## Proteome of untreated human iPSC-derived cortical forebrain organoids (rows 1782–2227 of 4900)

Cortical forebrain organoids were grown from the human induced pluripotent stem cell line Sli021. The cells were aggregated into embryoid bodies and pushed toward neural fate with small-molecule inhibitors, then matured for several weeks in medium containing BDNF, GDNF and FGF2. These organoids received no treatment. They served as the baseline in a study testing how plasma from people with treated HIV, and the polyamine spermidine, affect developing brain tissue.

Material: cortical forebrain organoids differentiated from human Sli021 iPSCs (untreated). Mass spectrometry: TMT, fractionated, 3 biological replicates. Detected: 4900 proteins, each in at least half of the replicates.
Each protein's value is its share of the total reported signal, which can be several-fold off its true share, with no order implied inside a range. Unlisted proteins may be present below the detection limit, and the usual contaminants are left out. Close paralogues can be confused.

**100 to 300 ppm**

| Gene | Name |
| --- | --- |
| ABHD12 | Lysophosphatidylserine lipase ABHD12 |
| ABLIM1 | Actin-binding LIM protein 1 |
| ACOT9 | Acyl-coenzyme A thioesterase 9, mitochondrial |
| ACP2 | Lysosomal acid phosphatase |
| ACSS2 | Acetyl-coenzyme A synthetase, cytoplasmic |
| ADNP | Activity-dependent neuroprotector homeobox protein |
| ADPRS | ADP-ribosylhydrolase ARH3 |
| AGPAT5 | 1-acyl-sn-glycerol-3-phosphate acyltransferase epsilon |
| AKR1C1 | Aldo-keto reductase family 1 member C1 |
| ANXA1 | Annexin A1 |
| AQR | RNA helicase aquarius |
| ATP9A | Probable phospholipid-transporting ATPase IIA |
| BAG3 | BAG family molecular chaperone regulator 3 |
| BAX | Apoptosis regulator BAX |
| BCKDHA | 2-oxoisovalerate dehydrogenase subunit alpha, mitochondrial |
| BTF3 | Transcription factor BTF3 |
| C4BPA | C4b-binding protein alpha chain |
| CAB39 | Calcium-binding protein 39 |
| CADM3 | Cell adhesion molecule 3 |
| CADM4 | Cell adhesion molecule 4 |
| CAPN5 | Calpain-5 |
| CAPZA1 | F-actin-capping protein subunit alpha-1 |
| CCDC6 | Coiled-coil domain-containing protein 6 |
| CD276 | CD276 antigen |
| CFB | Complement factor B |
| CHMP2B | Charged multivesicular body protein 2b |
| CHMP6 | Charged multivesicular body protein 6 |
| CLIP1 | CAP-Gly domain-containing linker protein 1 |
| CPSF3 | Cleavage and polyadenylation specificity factor subunit 3 |
| CRYL1 | Lambda-crystallin homolog |
| CSNK2A2 | Casein kinase II subunit alpha' |
| CTNND2 | Catenin delta-2 |
| CYB5R1 | NADH-cytochrome b5 reductase 1 |
| DAAM1 | Disheveled-associated activator of morphogenesis 1 |
| DCAF7 | DDB1- and CUL4-associated factor 7 |
| DCK | Deoxycytidine kinase |
| DGLUCY | D-glutamate cyclase, mitochondrial |
| DGUOK | Deoxyguanosine kinase, mitochondrial |
| DIP2C | Disco-interacting protein 2 homolog C |
| DKC1 | H/ACA ribonucleoprotein complex subunit DKC1 |
| DNAJC10 | DnaJ homolog subfamily C member 10 |
| DNAJC6 | Auxilin |
| DPM1 | Dolichol-phosphate mannosyltransferase subunit 1 |
| DTD1 | D-aminoacyl-tRNA deacylase 1 |
| DTYMK | Thymidylate kinase |
| DUSP3 | Dual specificity protein phosphatase 3 |
| DYNLT1 | Dynein light chain Tctex-type 1 |
| EDC3 | Enhancer of mRNA-decapping protein 3 |
| EDF1 | Endothelial differentiation-related factor 1 |
| EIF2A | Eukaryotic translation initiation factor 2A |
| EIF2B2 | Translation initiation factor eIF2B subunit beta |
| EIF3K | Eukaryotic translation initiation factor 3 subunit K |
| EPHB2 | Ephrin type-B receptor 2 |
| EPHX2 | Bifunctional epoxide hydrolase 2 |
| ERAP1 | Endoplasmic reticulum aminopeptidase 1 |
| EXOC7 | Exocyst complex component 7 |
| FAF1 | FAS-associated factor 1 |
| FKBP9 | Peptidyl-prolyl cis-trans isomerase FKBP9 |
| FOXK1 | Forkhead box protein K1 |
| GFM1 | Elongation factor G, mitochondrial |
| GLRX5 | Glutaredoxin-related protein 5, mitochondrial |
| GNAZ | Guanine nucleotide-binding protein G(z) subunit alpha |
| GNG12 | Guanine nucleotide-binding protein G(I)/G(S)/G(O) subunit gamma-12 |
| GSDME | Gasdermin-E |
| GTPBP1 | GTP-binding protein 1 |
| GUK1 | Guanylate kinase |
| HAGH | Hydroxyacylglutathione hydrolase, mitochondrial |
| HDAC2 | Histone deacetylase 2 |
| HTATSF1 | 17S U2 SnRNP complex component HTATSF1 |
| IGLON5 | IgLON family member 5 |
| ISOC1 | Isochorismatase domain-containing protein 1 |
| ITPR2 | Inositol 1,4,5-trisphosphate-gated calcium channel ITPR2 |
| KBTBD11 | Kelch repeat and BTB domain-containing protein 11 |
| KIF21B | Kinesin-like protein KIF21B |
| KIFBP | KIF-binding protein |
| LACTB2 | Endoribonuclease LACTB2 |
| LAMP1 | Lysosome-associated membrane glycoprotein 1 |
| LAMTOR5 | Ragulator complex protein LAMTOR5 |
| LANCL2 | LanC-like protein 2 |
| LHPP | Phospholysine phosphohistidine inorganic pyrophosphate phosphatase |
| LNPK | Endoplasmic reticulum junction formation protein lunapark |
| LUC7L3 | Luc7-like protein 3 |
| LZTFL1 | Leucine zipper transcription factor-like protein 1 |
| MAOB | Amine oxidase [flavin-containing] B |
| MAP2K4 | Dual specificity mitogen-activated protein kinase kinase 4 |
| MBD3 | Methyl-CpG-binding domain protein 3 |
| MBLAC2 | Acyl-coenzyme A thioesterase MBLAC2 |
| MBOAT7 | Membrane-bound acylglycerophosphatidylinositol O-acyltransferase MBOAT7 |
| MRPL15 | Large ribosomal subunit protein uL15m |
| MT-ATP8 | ATP synthase F(0) complex subunit 8 |
| MTTP | Microsomal triglyceride transfer protein large subunit |
| MTX1 | Metaxin-1 |
| NCDN | Neurochondrin |
| NCLN | BOS complex subunit NCLN |
| NDRG3 | Protein NDRG3 |
| NDUFA2 | NADH dehydrogenase [ubiquinone] 1 alpha subcomplex subunit 2 |
| NDUFB8 | NADH dehydrogenase [ubiquinone] 1 beta subcomplex subunit 8, mitochondrial |
| NENF | Neudesin |
| NHERF1 | Na(+)/H(+) exchange regulatory cofactor NHE-RF1 |
| NIT1 | Deaminated glutathione amidase |
| NRBP1 | Nuclear receptor-binding protein |
| NSUN2 | RNA cytosine C(5)-methyltransferase NSUN2 |
| OPCML | Opioid-binding protein/cell adhesion molecule |
| PBXIP1 | Pre-B-cell leukemia transcription factor-interacting protein 1 |
| PCSK1N | ProSAAS |
| PDCD5 | Programmed cell death protein 5 |
| PDLIM5 | PDZ and LIM domain protein 5 |
| PDS5A | Sister chromatid cohesion protein PDS5 homolog A |
| PEF1 | Peflin |
| PEX11B | Peroxisomal membrane protein 11B |
| PFDN4 | Prefoldin subunit 4 |
| PHF6 | PHD finger protein 6 |
| PIGT | GPI-anchor transamidase component PIGT |
| PIP4K2B | Phosphatidylinositol 5-phosphate 4-kinase type-2 beta |
| PMPCB | Mitochondrial-processing peptidase subunit beta |
| PNPT1 | Polyribonucleotide nucleotidyltransferase 1, mitochondrial |
| PPIG | Peptidyl-prolyl cis-trans isomerase G |
| PPIL4 | Peptidyl-prolyl cis-trans isomerase-like 4 |
| PPP1CB | Serine/threonine-protein phosphatase PP1-beta catalytic subunit |
| PPP3CB | Serine/threonine-protein phosphatase 2B catalytic subunit beta isoform |
| PSPH | Phosphoserine phosphatase |
| PTGFRN | Prostaglandin F2 receptor negative regulator |
| PTGR2 | Prostaglandin reductase 2 |
| RAB21 | Ras-related protein Rab-21 |
| RAB31 | Ras-related protein Rab-31 |
| RAB3C | Ras-related protein Rab-3C |
| RAB5C | Ras-related protein Rab-5C |
| RBBP9 | Serine hydrolase RBBP9 |
| RPRD1A | Regulation of nuclear pre-mRNA domain-containing protein 1A |
| RRP12 | RRP12-like protein |
| S100A6 | Protein S100-A6 |
| SCD5 | Stearoyl-CoA desaturase 5 |
| SCYL1 | N-terminal kinase-like protein |
| SDCBP | Syntenin-1 |
| SEC23B | Protein transport protein Sec23B |
| SEC24A | Protein transport protein Sec24A |
| SELENOH | Selenoprotein H |
| SERPINB9 | Serpin B9 |
| SH3GL2 | Endophilin-A1 |
| SNAP91 | Clathrin coat assembly protein AP180 |
| SNRPB2 | U2 small nuclear ribonucleoprotein B'' |
| SNU13 | NHP2-like protein 1 |
| SNW1 | SNW domain-containing protein 1 |
| SNX27 | Sorting nexin-27 |
| SPCS3 | Signal peptidase complex subunit 3 |
| SPTLC1 | Serine palmitoyltransferase 1 |
| SRCIN1 | SRC kinase signaling inhibitor 1 |
| SRM | Spermidine synthase |
| SRPK2 | SRSF protein kinase 2 |
| STXBP3 | Syntaxin-binding protein 3 |
| SUPT6H | Transcription elongation factor SPT6 |
| TAOK1 | Serine/threonine-protein kinase TAO1 |
| TBL2 | Transducin beta-like protein 2 |
| TIMM50 | Mitochondrial import inner membrane translocase subunit TIM50 |
| TM9SF4 | Transmembrane 9 superfamily member 4 |
| TMCO1 | Calcium load-activated calcium channel |
| TNPO2 | Transportin-2 |
| TOLLIP | Toll-interacting protein |
| TOM1 | Target of Myb1 membrane trafficking protein |
| TOMM40 | Mitochondrial import receptor subunit TOM40 homolog |
| TRIM3 | Tripartite motif-containing protein 3 |
| TRMT10C | tRNA methyltransferase 10 homolog C |
| TXNDC17 | Thioredoxin domain-containing protein 17 |
| UBE2I | SUMO-conjugating enzyme UBC9 |
| UFC1 | Ubiquitin-fold modifier-conjugating enzyme 1 |
| UFM1 | Ubiquitin-fold modifier 1 |
| USP24 | Ubiquitin carboxyl-terminal hydrolase 24 |
| VPS11 | Vacuolar protein sorting-associated protein 11 homolog |
| VPS33B | Vacuolar protein sorting-associated protein 33B |
| VPS36 | Vacuolar protein-sorting-associated protein 36 |
| VPS45 | Vacuolar protein sorting-associated protein 45 |
| VPS52 | Vacuolar protein sorting-associated protein 52 homolog |
| VPS53 | Vacuolar protein sorting-associated protein 53 homolog |
| VWA5A | von Willebrand factor A domain-containing protein 5A |
| ZC3H15 | Zinc finger CCCH domain-containing protein 15 |
| ZC3H18 | Zinc finger CCCH domain-containing protein 18 |

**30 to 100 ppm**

| Gene | Name |
| --- | --- |
| AARS2 | Alanine--tRNA ligase, mitochondrial |
| AASS | Alpha-aminoadipic semialdehyde synthase, mitochondrial |
| ACYP1 | Acylphosphatase-1 |
| ADGRL3 | Adhesion G protein-coupled receptor L3 |
| AGFG1 | Arf-GAP domain and FG repeat-containing protein 1 |
| AKAP8L | A-kinase anchor protein 8-like |
| ALKBH5 | RNA demethylase ALKBH5 |
| ANKMY2 | Ankyrin repeat and MYND domain-containing protein 2 |
| ANP32B | Acidic leucine-rich nuclear phosphoprotein 32 family member B |
| ANXA4 | Annexin A4 |
| AP3S1 | AP-3 complex subunit sigma-1 |
| APRT | Adenine phosphoribosyltransferase |
| ARF6 | ADP-ribosylation factor 6 |
| ARFIP2 | Arfaptin-2 |
| ARID1A | AT-rich interactive domain-containing protein 1A |
| ARL2 | ADP-ribosylation factor-like protein 2 |
| ARPC5L | Actin-related protein 2/3 complex subunit 5-like protein |
| ARSB | Arylsulfatase B |
| ATL2 | Atlastin-2 |
| BPGM | Bisphosphoglycerate mutase |
| BRK1 | Protein BRICK1 |
| BROX | BRO1 domain-containing protein BROX |
| BSCL2 | Seipin |
| BTBD17 | BTB/POZ domain-containing protein 17 |
| C1QB | Complement C1q subcomponent subunit B |
| C1QBP | Complement component 1 Q subcomponent-binding protein, mitochondrial |
| C2CD5 | C2 domain-containing protein 5 |
| CAMLG | Guided entry of tail-anchored proteins factor CAMLG |
| CASP3 | Caspase-3 |
| CBL | E3 ubiquitin-protein ligase CBL |
| CCDC47 | PAT complex subunit CCDC47 |
| CD44 | CD44 antigen |
| CD47 | Leukocyte surface antigen CD47 |
| CD59 | CD59 glycoprotein |
| CDC73 | Parafibromin |
| CDS2 | Phosphatidate cytidylyltransferase 2 |
| CDV3 | Protein CDV3 homolog |
| CHMP1B | Charged multivesicular body protein 1b |
| CHORDC1 | Cysteine and histidine-rich domain-containing protein 1 |
| CLPP | ATP-dependent Clp protease proteolytic subunit, mitochondrial |
| CLPTM1 | Putative lipid scramblase CLPTM1 |
| CNTFR | Ciliary neurotrophic factor receptor subunit alpha |
| COL6A1 | Collagen alpha-1(VI) chain |
| COPS5 | COP9 signalosome complex subunit 5 |
| COPS8 | COP9 signalosome complex subunit 8 |
| COQ9 | Ubiquinone biosynthesis protein COQ9, mitochondrial |
| CPOX | Oxygen-dependent coproporphyrinogen-III oxidase, mitochondrial |
| CPSF2 | Cleavage and polyadenylation specificity factor subunit 2 |
| CPT1A | Carnitine O-palmitoyltransferase 1, liver isoform |
| CPVL | Probable serine carboxypeptidase CPVL |
| CTBP2 | C-terminal-binding protein 2 |
| CTCF | Transcriptional repressor CTCF |
| CTTNBP2NL | CTTNBP2 N-terminal-like protein |
| CUL4B | Cullin-4B |
| CWC15 | Spliceosome-associated protein CWC15 homolog |
| CYRIA | CYFIP-related Rac1 interactor A |
| DAZAP1 | DAZ-associated protein 1 |
| DDX50 | ATP-dependent RNA helicase DDX50 |
| DHCR24 | Delta(24)-sterol reductase |
| DIS3L2 | DIS3-like exonuclease 2 |
| DNAJB2 | DnaJ homolog subfamily B member 2 |
| DNAJC19 | Mitochondrial import inner membrane translocase subunit TIM14 |
| DNASE2 | Deoxyribonuclease-2-alpha |
| DNMT1 | DNA (cytosine-5)-methyltransferase 1 |
| DNPEP | Aspartyl aminopeptidase |
| DPP7 | Dipeptidyl peptidase 2 |
| DPY30 | Protein dpy-30 homolog |
| DRG2 | Developmentally-regulated GTP-binding protein 2 |
| DYNLRB1 | Dynein light chain roadblock-type 1 |
| EBNA1BP2 | Probable rRNA-processing protein EBP2 |
| EFHD2 | EF-hand domain-containing protein D2 |
| EHD3 | EH domain-containing protein 3 |
| EIF2B3 | Translation initiation factor eIF2B subunit gamma |
| ELP1 | Elongator complex protein 1 |
| ENDOD1 | Endonuclease domain-containing 1 protein |
| EPS15L1 | Epidermal growth factor receptor substrate 15-like 1 |
| ERGIC3 | Endoplasmic reticulum-Golgi intermediate compartment protein 3 |
| ERLEC1 | Endoplasmic reticulum lectin 1 |
| EXOC3 | Exocyst complex component 3 |
| EXOC8 | Exocyst complex component 8 |
| FADS2 | Acyl-CoA 6-desaturase |
| FAM171A2 | Protein FAM171A2 |
| FEN1 | Flap endonuclease 1 |
| FGFBP3 | Fibroblast growth factor-binding protein 3 |
| FIBP | Acidic fibroblast growth factor intracellular-binding protein |
| FKBP1A | Peptidyl-prolyl cis-trans isomerase FKBP1A |
| FN3KRP | Ketosamine-3-kinase |
| G3BP1 | Ras GTPase-activating protein-binding protein 1 |
| GABRA3 | Gamma-aminobutyric acid receptor subunit alpha-3 |
| GALC | Galactocerebrosidase |
| GAMT | Guanidinoacetate N-methyltransferase |
| GAP43 | Neuromodulin |
| GCLC | Glutamate--cysteine ligase catalytic subunit |
| GGCT | Gamma-glutamylcyclotransferase |
| GIGYF2 | GRB10-interacting GYF protein 2 |
| GOLGA5 | Golgin subfamily A member 5 |
| GSK3B | Glycogen synthase kinase-3 beta |
| GSTT2 | Glutathione S-transferase theta-2 |
| HM13 | Signal peptide peptidase |
| HMGN2 | Non-histone chromosomal protein HMG-17 |
| HPCAL1 | Hippocalcin-like protein 1 |
| HPF1 | Histone PARylation factor 1 |
| HRG | Histidine-rich glycoprotein |
| HS6ST2 | Heparan-sulfate 6-O-sulfotransferase 2 |
| HTRA1 | Serine protease HTRA1 |
| IDH3G | Isocitrate dehydrogenase [NAD] subunit gamma, mitochondrial |
| IDI1 | Isopentenyl-diphosphate Delta-isomerase 1 |
| IDUA | Alpha-L-iduronidase |
| IFT27 | Intraflagellar transport protein 27 homolog |
| ILK | Scaffold protein ILK |
| KLC2 | Kinesin light chain 2 |
| KPNA1 | Importin subunit alpha-5 |
| KPNA2 | Importin subunit alpha-1 |
| LBR | Delta(14)-sterol reductase LBR |
| LGALS3 | Galectin-3 |
| LONP2 | Lon protease homolog 2, peroxisomal |
| LRATD2 | Protein LRATD2 |
| LSM1 | U6 snRNA-associated Sm-like protein LSm1 |
| LSM12 | Protein LSM12 |
| LSM3 | U6 snRNA-associated Sm-like protein LSm3 |
| LSM7 | U6 snRNA-associated Sm-like protein LSm7 |
| LUC7L | Putative RNA-binding protein Luc7-like 1 |
| LYPLA1 | Acyl-protein thioesterase 1 |
| M6PR | Cation-dependent mannose-6-phosphate receptor |
| MAGED2 | Melanoma-associated antigen D2 |
| MAGED4 | Melanoma-associated antigen D4 |
| MAN2C1 | Alpha-mannosidase 2C1 |
| MCM4 | DNA replication licensing factor MCM4 |
| MCM6 | DNA replication licensing factor MCM6 |
| MEST | Mesoderm-specific transcript homolog protein |
| METTL26 | Methyltransferase-like 26 |
| MFF | Mitochondrial fission factor |
| MIA3 | Transport and Golgi organization protein 1 homolog |
| MICOS13 | MICOS complex subunit MIC13 |
| MIX23 | Protein MIX23 |
| MPC2 | Mitochondrial pyruvate carrier 2 |
| MPDZ | Multiple PDZ domain protein |
| MRPS31 | Small ribosomal subunit protein mS31 |
| MTFR1L | Mitochondrial fission regulator 1-like |
| MTX2 | Metaxin-2 |
| MYDGF | Myeloid-derived growth factor |
| NAT10 | RNA cytidine acetyltransferase |
| NAT14 | Probable N-acetyltransferase 14 |
| NAXD | ATP-dependent (S)-NAD(P)H-hydrate dehydratase |
| NBAS | NBAS subunit of NRZ tethering complex |
| NDUFA12 | NADH dehydrogenase [ubiquinone] 1 alpha subcomplex subunit 12 |
| NDUFA7 | NADH dehydrogenase [ubiquinone] 1 alpha subcomplex subunit 7 |
| NECAP1 | Adaptin ear-binding coat-associated protein 1 |
| NELFB | Negative elongation factor B |
| NEO1 | Neogenin |
| NPC1 | NPC intracellular cholesterol transporter 1 |
| NRDC | Nardilysin |
| NTN1 | Netrin-1 |
| NTRK2 | BDNF/NT-3 growth factors receptor |
| NUDT2 | Bis(5'-nucleosyl)-tetraphosphatase [asymmetrical] |
| NUDT3 | Diphosphoinositol polyphosphate phosphohydrolase 1 |
| NUP88 | Nuclear pore complex protein Nup88 |
| NXF1 | Nuclear RNA export factor 1 |
| OSBPL9 | Oxysterol-binding protein-related protein 9 |
| PCBP2 | Poly(rC)-binding protein 2 |
| PCDHGB6 | Protocadherin gamma-B6 |
| PCP4 | Calmodulin regulator protein PCP4 |
| PDE12 | 2',5'-phosphodiesterase 12 |
| PELO | Protein pelota homolog |
| PELP1 | Proline-, glutamic acid- and leucine-rich protein 1 |
| PEX14 | Peroxisomal membrane protein PEX14 |
| PICALM | Phosphatidylinositol-binding clathrin assembly protein |
| PIR | Pirin |
| PITHD1 | PITH domain-containing protein 1 |
| PLGRKT | Plasminogen receptor (KT) |
| PLPPR3 | Phospholipid phosphatase-related protein type 3 |
| PNP | Purine nucleoside phosphorylase |
| PPIF | Peptidyl-prolyl cis-trans isomerase F, mitochondrial |
| PPIH | Peptidyl-prolyl cis-trans isomerase H |
| PPM1E | Protein phosphatase 1E |
| PPP1CA | Serine/threonine-protein phosphatase PP1-alpha catalytic subunit |
| PPP1R9B | Neurabin-2 |
| PPP2R5D | Serine/threonine-protein phosphatase 2A 56 kDa regulatory subunit delta isoform |
| PPT1 | Palmitoyl-protein thioesterase 1 |
| PRPF38A | Pre-mRNA-splicing factor 38A |
| PRPF4 | U4/U6 small nuclear ribonucleoprotein Prp4 |
| PRRC1 | Protein PRRC1 |
| PRUNE1 | Exopolyphosphatase PRUNE1 |
| PSMD10 | 26S proteasome non-ATPase regulatory subunit 10 |
| PTCD3 | Small ribosomal subunit protein mS39 |
| PURA | Transcriptional activator protein Pur-alpha |
| RAB13 | Ras-related protein Rab-13 |
| RAD23A | UV excision repair protein RAD23 homolog A |
| RAI14 | Ankycorbin |
| RALGAPA1 | Ral GTPase-activating protein subunit alpha-1 |
| RANBP6 | Ran-binding protein 6 |
| RBM17 | Splicing factor 45 |
| RBM8A | RNA-binding protein 8A |
| RECQL | ATP-dependent DNA helicase Q1 |
| REEP2 | Receptor expression-enhancing protein 2 |
| RELCH | RAB11-binding protein RELCH |
| RGMA | Repulsive guidance molecule A |
| RHOT1 | Mitochondrial Rho GTPase 1 |
| RMDN3 | Regulator of microtubule dynamics protein 3 |
| RPA2 | Replication protein A 32 kDa subunit |
| RPL35A | Large ribosomal subunit protein eL33 |
| RPL39 | Large ribosomal subunit protein eL39 |
| RPS26 | Small ribosomal subunit protein eS26 |
| RPS6KA3 | Ribosomal protein S6 kinase alpha-3 |
| RSU1 | Ras suppressor protein 1 |
| RTF1 | RNA polymerase-associated protein RTF1 homolog |
| SAFB2 | Scaffold attachment factor B2 |
| SCAMP3 | Secretory carrier-associated membrane protein 3 |
| SDK2 | Protein sidekick-2 |
| SEC11A | Signal peptidase complex catalytic subunit SEC11A |
| SEC16A | Protein transport protein Sec16A |
| SEC24B | Protein transport protein Sec24B |
| SEC61A1 | Protein transport protein Sec61 subunit alpha isoform 1 |
| SEPHS1 | Selenide, water dikinase 1 |
| SF3A2 | Splicing factor 3A subunit 2 |
| SIAE | Sialate O-acetylesterase |
| SLC12A2 | Solute carrier family 12 member 2 |
| SLC16A1 | Monocarboxylate transporter 1 |
| SLC16A3 | Monocarboxylate transporter 4 |
| SLC25A6 | ADP/ATP translocase 3 |
| SLC39A7 | Zinc transporter SLC39A7 |
| SMARCB1 | SWI/SNF-related matrix-associated actin-dependent regulator of chromatin subfamily B member 1 |
| SMARCE1 | SWI/SNF-related matrix-associated actin-dependent regulator of chromatin subfamily E member 1 |
| SMN1 | Survival motor neuron protein |
| SPAG9 | C-Jun-amino-terminal kinase-interacting protein 4 |
| SPARCL1 | SPARC-like protein 1 |
| SPART | Spartin |
| SQLE | Squalene monooxygenase |
| SREK1 | Splicing regulatory glutamine/lysine-rich protein 1 |
| SRSF10 | Serine/arginine-rich splicing factor 10 |
| SRSF11 | Serine/arginine-rich splicing factor 11 |
| SSR4 | Translocon-associated protein subunit delta |
| STX1A | Syntaxin-1A |
| SYN3 | Synapsin-3 |
| TAB1 | TGF-beta-activated kinase 1 and MAP3K7-binding protein 1 |
| TEX10 | Testis-expressed protein 10 |
| TIGAR | Fructose-2,6-bisphosphatase TIGAR |
| TIMM10 | Mitochondrial import inner membrane translocase subunit Tim10 |
| TIMM9 | Mitochondrial import inner membrane translocase subunit Tim9 |
| TKFC | Triokinase/FMN cyclase |
| TMEM30A | Cell cycle control protein 50A |
| TOMM5 | Mitochondrial import receptor subunit TOM5 homolog |
| TP53I3 | Quinone oxidoreductase PIG3 |
| TRIP12 | E3 ubiquitin-protein ligase TRIP12 |
| TRMT112 | Multifunctional methyltransferase subunit TRM112-like protein |
| TTC1 | Tetratricopeptide repeat protein 1 |
| TTC38 | Tetratricopeptide repeat protein 38 |
| TUBG1 | Tubulin gamma-1 chain |
| TWF1 | Twinfilin-1 |
| TXLNA | Alpha-taxilin |
| U2AF1 | Splicing factor U2AF 35 kDa subunit |
| UBE2D3 | Ubiquitin-conjugating enzyme E2 D3 |
| UBE2L3 | Ubiquitin-conjugating enzyme E2 L3 |
| UBLCP1 | Ubiquitin-like domain-containing CTD phosphatase 1 |
| UBQLN4 | Ubiquilin-4 |
| UMPS | Uridine 5'-monophosphate synthase |
| USP15 | Ubiquitin carboxyl-terminal hydrolase 15 |
| VPS13C | Intermembrane lipid transfer protein VPS13C |
| VPS26A | Vacuolar protein sorting-associated protein 26A |
| VPS28 | Vacuolar protein sorting-associated protein 28 homolog |
| VPS33A | Vacuolar protein sorting-associated protein 33A |
| VPS4B | Vacuolar protein sorting-associated protein 4B |
| WASF3 | Actin-binding protein WASF3 |
| WASHC5 | WASH complex subunit 5 |
| WDR5 | WD repeat-containing protein 5 |
| WDR77 | Methylosome protein WDR77 |
| WNT7A | Protein Wnt-7a |
| XRN2 | 5'-3' exoribonuclease 2 |
| ZMPSTE24 | CAAX prenyl protease 1 homolog |
| ZNF638 | Zinc finger protein 638 |